## Urine proteome of adults with obesity two years after bariatric surgery compared with before

Adults with severe obesity gave urine before bariatric surgery and again two years later, after substantial weight loss, so each person serves as their own control. Patients with diabetes, chronic inflammatory disease or overt kidney disease were excluded, and not everyone had the same type of operation. Urinary proteins were measured by label-free LC-MS/MS.

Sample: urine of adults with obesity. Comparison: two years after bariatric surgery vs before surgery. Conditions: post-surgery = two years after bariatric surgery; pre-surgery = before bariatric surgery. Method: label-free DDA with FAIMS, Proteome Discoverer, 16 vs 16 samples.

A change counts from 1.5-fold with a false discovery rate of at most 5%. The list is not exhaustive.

Of 2518 proteins tested, 2 were higher and 7 lower in “post-surgery” than in “pre-surgery”.

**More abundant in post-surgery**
gene name	protein name	fold
REG1B	Lithostathine-1-beta	22×
SVIL	Supervillin	3.9×

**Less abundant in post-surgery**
symbol	protein name	fold
ORM2	Alpha-1-acid glycoprotein 2	5.1×
FLNC	Filamin-C	4.4×
CALM3	Calmodulin-3	4.3×
ORM1	Alpha-1-acid glycoprotein 1	3.6×
AZGP1	Zinc-alpha-2-glycoprotein	2.5×
CP	Ceruloplasmin	2.2×
IGHG2	Immunoglobulin heavy constant gamma 2	2×

The acute-phase alpha-1-acid glycoproteins ORM1 and ORM2 and ceruloplasmin are lower after surgery, in line with reduced systemic inflammation after weight loss. Lithostathine-1-beta (REG1B), a protein mainly of pancreatic and gut origin, shows the largest increase. Urine reflects both filtered plasma proteins and kidney-derived proteins, and the samples were collected two years apart from patients who had different surgical procedures.